Activated RNA polymerase II transcriptional coactivator p15 (SUB1) in Macaca fascicularis

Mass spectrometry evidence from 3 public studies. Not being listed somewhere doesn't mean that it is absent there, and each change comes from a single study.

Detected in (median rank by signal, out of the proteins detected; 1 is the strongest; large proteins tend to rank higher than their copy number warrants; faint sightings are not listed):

• liver	no. 1000 of 4300 (1 study)
• cerebral cortex	no. 2500 of 5300 (1 study)
• spinal cord	no. 3500 of 5200 (1 study)

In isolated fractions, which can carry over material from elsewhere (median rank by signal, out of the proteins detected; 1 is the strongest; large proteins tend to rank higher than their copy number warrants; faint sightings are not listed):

• cerebral cortex, synaptosomes	no. 460 of 7900 (1 study)